Title: Danio rerio jpt1b – HN1 protein

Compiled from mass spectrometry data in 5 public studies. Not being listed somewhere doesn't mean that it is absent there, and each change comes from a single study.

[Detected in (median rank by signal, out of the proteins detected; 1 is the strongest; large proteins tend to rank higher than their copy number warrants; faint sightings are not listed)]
endothelial cells | #690 of 2000 (1 study)
embryo | #1400 of 3800 (3 studies, 770 to 4100)
PAC2 cells | #2100 of 6400 (1 study)